# V-set and immunoglobulin domain containing 10 (Vsig10), Rattus norvegicus

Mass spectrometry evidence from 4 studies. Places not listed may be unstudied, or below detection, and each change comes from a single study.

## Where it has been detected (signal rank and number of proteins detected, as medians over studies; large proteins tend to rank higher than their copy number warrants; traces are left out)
* INS-1E cells	rank 2800 of 10000 (1 study)
* heart	rank 4200 of 6700 (1 study)

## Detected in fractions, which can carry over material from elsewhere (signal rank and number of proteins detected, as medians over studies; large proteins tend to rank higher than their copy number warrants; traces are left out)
* INS-1E cells, membranes	rank 1500 of 9300 (1 study)
* INS-1E cells, nucleus	rank 2800 of 9300 (1 study)

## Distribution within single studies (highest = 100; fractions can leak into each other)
* fractions of INS-1E cells: membranes 100, nucleus 52, whole 51

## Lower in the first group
* rat INS-1E insulinoma cells; thapsigargin 200 nM (24 h) vs untreated: 1.3-fold (n=2)
* membrane-enriched fraction of rat L6 myoblast cell line differentiated into myotubes; 3 days of differentiation vs undifferentiated myoblasts: 1.6-fold (n=3)
* membrane-enriched fraction of rat L6 myoblast cell line differentiated into myotubes; 7-day myotubes vs undifferentiated myoblasts: 1.5-fold (n=3)